Fasciclin-like arabinogalactan-protein-like (K0155C03.33), Oryza sativa [A2YTW2]

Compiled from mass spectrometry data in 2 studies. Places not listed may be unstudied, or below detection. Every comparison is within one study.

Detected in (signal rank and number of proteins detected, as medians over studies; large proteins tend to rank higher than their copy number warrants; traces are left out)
- leaf: #7000 of 10000 (1 study)

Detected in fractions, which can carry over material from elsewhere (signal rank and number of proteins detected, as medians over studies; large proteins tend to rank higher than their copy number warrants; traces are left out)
- leaf sheath, plasma membrane: #30 of 1900 (1 study)
- etiolated seedling, plasma membrane: #27 of 1500 (1 study)
- leaf, plasma membrane: #82 of 2000 (1 study)